== Syntaxin binding protein 2 (STXBP2), Bos taurus [F1MHC2] ==

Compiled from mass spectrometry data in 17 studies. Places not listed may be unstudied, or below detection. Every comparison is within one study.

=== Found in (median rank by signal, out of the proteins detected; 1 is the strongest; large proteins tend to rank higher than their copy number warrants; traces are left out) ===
milk (Bos mutus with Bos taurus): rank 240 of 410 (1 study)
sour cream (microbial community with Bos taurus): rank 250 of 400 (1 study)
milk: rank 280 of 410 (2 studies)
kidney: rank 1100 of 5200 (1 study)
cottage cheese (microbial community with Bos taurus): rank 410 of 700 (1 study)
yogurt (microbial community with Bos taurus): rank 390 of 580 (1 study)
peripheral blood lymphocytes: rank 800 of 1900 (1 study)
rumen epithelium: rank 1200 of 3000 (1 study)
sperm: rank 890 of 1700 (3 studies, 770 to 1300)
submandibular gland: rank 1300 of 3100 (1 study)
granulosa cells: rank 1600 of 4100 (1 study)
myoblasts: rank 1900 of 4800 (1 study)
blastocyst: rank 1300 of 2300 (1 study)
MDBK cells: rank 1600 of 3100 (1 study)
MDBK cells (Bos taurus with Caprine alphaherpesvirus 1): rank 1700 of 3100 (1 study)

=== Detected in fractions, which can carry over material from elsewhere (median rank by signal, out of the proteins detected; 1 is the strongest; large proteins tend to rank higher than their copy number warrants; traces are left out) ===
seminal plasma, extracellular vesicles: rank 67 of 1800 (1 study)
milk, extracellular vesicles: rank 97 of 500 (1 study)
uterine fluid, extracellular vesicles: rank 320 of 1600 (2 studies, 250 to 400)
blood serum, filter-retained particles: rank 300 of 1100 (1 study)